**RPS0, Small ribosomal subunit protein uS2 in Chaetomium thermophilum**

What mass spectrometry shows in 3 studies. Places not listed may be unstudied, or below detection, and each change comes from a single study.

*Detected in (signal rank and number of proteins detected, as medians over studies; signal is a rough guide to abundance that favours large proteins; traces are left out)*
* cultured cells  #44 of 5000 (1 study)
* mycelium  #550 of 3700 (1 study)

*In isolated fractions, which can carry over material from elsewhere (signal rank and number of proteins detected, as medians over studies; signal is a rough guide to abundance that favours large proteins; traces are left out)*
* cultured cells, high-molecular-weight SEC fractions  #97 of 3000 (1 study)